Arabidopsis thaliana LPAT1 – 1-acyl-sn-glycerol-3-phosphate acyltransferase LPAT1, chloroplastic [Q8GXU8]

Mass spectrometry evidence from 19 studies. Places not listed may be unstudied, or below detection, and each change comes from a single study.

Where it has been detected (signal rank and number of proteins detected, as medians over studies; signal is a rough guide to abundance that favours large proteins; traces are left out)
- seedling | no. 2300 of 4900 (5 studies, 1700 to 4200)
- rosette | no. 2400 of 4600 (2 studies, 2400 to 2500)
- leaf | no. 2100 of 3100 (1 study)
- whole plant | no. 2600 of 4600 (5 studies, 1900 to 4400)
- shoot | no. 2700 of 4400 (3 studies, 1700 to 3300)
- seed | no. 3600 of 7800 (1 study)

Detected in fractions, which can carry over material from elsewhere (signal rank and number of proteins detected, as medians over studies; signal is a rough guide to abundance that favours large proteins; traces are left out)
- shoot, thylakoids | no. 710 of 2600 (1 study)

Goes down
- leaves of 28-day-old Arabidopsis thaliana plants | pNHP2 line vs wild type | 1.7× (n=3)
- Arabidopsis thaliana Col-0 plants | nitrogen starvation vs control with nitrogen | quantified only in control (n=4)

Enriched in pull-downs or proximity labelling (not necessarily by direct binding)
- streptavidin pull-downs from 7-day-old Arabidopsis thaliana seedlings expressing TurboID-Venus-ROP6 vs streptavidin pull-downs from 7-day-old Arabidopsis thaliana seedlings expressing TurboID-YFP | TurboID-ROP6 pull-down vs TurboID-YFP alone, both mock-treated | quantified only in ROP6 mock (n=3)